YLMG1-1 (YlmG homolog protein 1-1, chloroplastic), Arabidopsis thaliana

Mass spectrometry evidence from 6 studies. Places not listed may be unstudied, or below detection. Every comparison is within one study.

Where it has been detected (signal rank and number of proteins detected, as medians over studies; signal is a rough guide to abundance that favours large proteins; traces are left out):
* whole plant  #2800 of 7700 (2 studies, 2600 to 3100)
* shoot  #1900 of 3100 (1 study)
* rosette  #2400 of 4600 (2 studies, 2200 to 2700)
* seed  #5100 of 7800 (1 study)

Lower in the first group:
* carbon starvation vs control with carbon — Arabidopsis thaliana Col-0 plants — 3.5× (n=4)
* nitrogen starvation vs control with nitrogen — Arabidopsis thaliana Col-0 plants — 14× (n=4)
* nitrogen starvation vs control with nitrogen, in atg5 knockout — Arabidopsis thaliana plants — 2.7× (n=4)
* carbon starvation vs control with carbon, in atg7 knockout — Arabidopsis thaliana plants — 1.8× (n=4); this study has 3 more such comparisons